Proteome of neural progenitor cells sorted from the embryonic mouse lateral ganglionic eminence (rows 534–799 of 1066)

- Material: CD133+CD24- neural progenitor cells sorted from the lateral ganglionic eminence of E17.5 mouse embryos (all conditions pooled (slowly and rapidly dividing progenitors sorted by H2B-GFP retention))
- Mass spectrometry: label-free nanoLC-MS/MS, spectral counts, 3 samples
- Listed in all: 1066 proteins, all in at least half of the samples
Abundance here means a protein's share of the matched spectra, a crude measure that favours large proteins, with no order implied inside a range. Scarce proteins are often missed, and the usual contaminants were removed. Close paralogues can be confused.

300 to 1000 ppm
- Abracl
- Acaca
- Acox1
- Actl6a
- Actr3
- Ak2
- Aldh6a1
- Alyref
- Anp32b
- Ap2a2
- Arpc1a
- Arpp19
- Atox1
- Atp2a2
- Atp5f1d
- Atp5me
- Atp5pb
- Atp5pf
- Atp5po
- Atxn2l
- Bclaf1
- Btf3l4
- Cand2
- Casp3
- Cbx1
- Ccar2
- Cdc23
- Cdc37
- Cdc5l
- Cdk2
- Cdk4
- Cdk6
- Ckap5
- Clta
- Cnbp
- Copb2
- Cope
- Copg1
- Cops2
- Cox4i1
- Cox6c
- Cpne3
- Crk
- Cstf2
- Ctbp1
- Ctnna2
- Ctsd
- Cttn
- Cyb5a
- Cyb5r3
- Cycs
- Dcakd
- Ddx21
- Ddx42
- Ddx46
- Dld
- Dpy30
- Eef1b
- Eif3g
- Eif3h
- Eif3k
- Eif3m
- Eif4b
- Eif4e
- Eif4h
- Eif6
- Elp1
- Erh
- Erlin2
- Erp29
- Etfb
- Ewsr1
- Farsb
- Fxr1
- G3bp2
- Glg1
- Glod4
- Gmfb
- Gps1
- Gsk3b
- Gspt1
- Gstm5
- H1-0
- H1f10
- H2az1
- Hadh
- Hars1
- Hat1
- Hcfc1
- Hmgb3
- Hnrnpdl
- Hnrnph3
- Hsd17b10
- Idh3a
- Impdh2
- Ipo9
- Jpt2
- Khdrbs1
- Kras
- Lasp1
- Lmnb2
- Lsm14a
- Lsm2
- Lsm3
- Lsm8
- Luc7l3
- Lzic
- Macroh2a2
- Mad2l1
- Manf
- Map4
- Marcksl1
- Mat2a
- Mob1a
- Mpst
- Msi2
- Mtap
- Mthfd1
- Mybbp1a
- Myo6
- Naa15
- Nap1l4
- Ncapd2
- Ncbp1
- Nedd8
- Nfib
- Nherf1
- Nop56
- Nop58
- Nucb1
- Oxct1
- Paip1
- Pak2
- Pbk
- Pcnp
- Pcx
- Pcyt1a
- Pdap1
- Pdcd6
- Pdhb
- Pfdn2
- Pfdn4
- Pfdn6
- Pfn2
- Pgls
- Pgm1
- Ppp1cb
- Ppp1cc
- Prdx3
- Prkcsh
- Psma1
- Psma3
- Psma4
- Psma5
- Psma6
- Psmb5
- Psmb6
- Psmc5
- Psmd12
- Psmd5
- Psmd7
- Psmd9
- Psme2
- Psme3
- Psph
- Ptma
- Ptpn11
- Puf60
- Qdpr
- Rab10
- Rab14
- Rab18
- Rab5a
- Rab7a
- Rac1
- Rad21
- Raly
- Ranbp3
- Rnaseh2b
- Rpa2
- Rpl21
- Rpl26
- Rpl29
- Rpl32
- Rpl34
- Rpl35
- Rpl36
- Rpl38
- Rpl8
- Rplp1
- Rps24
- Rps26
- Rps28
- Rrm2
- Sae1
- Safb
- Sar1b
- Sarnp
- Scp2
- Sec13
- Selenoh
- Sf3a2
- Sf3b2
- Sfr1
- Slc1a3
- Smarca5
- Snrpe
- Snx1
- Sod2
- Srrm1
- Srrt
- Srsf10
- Srsf11
- Srsf2
- Srsf3
- Srsf7
- Stag2
- Sugt1
- Sumo1
- Sumo2
- Tagln2
- Taldo1
- Tcerg1
- Thrap3
- Tpr
- Tsg101
- Txnl1
- Ube2m
- Ube2v1
- Ubqln1
- Ugdh
- Upf1
- Uqcrc1
- Uso1
- Usp10
- Vapb
- Vps35
- Wdr77
- Ywhag
- Znf207

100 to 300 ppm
- Ap2b1
- Btf3
- Cdh2
- Chmp4b
- Cotl1
- Csnk2b
- Eef1e1
- Eloc
- Fads2
- Farsa
- Gcn1
- Iars1
- Lsm6
- Lsm7
- Myh9
- Ndufa4
- Nudt5
- Rpl35a
- Snx12
- Srp54
- Tle3
- Tmed7
- Tpt1
- Tra2a
- Uqcrh
- Zranb2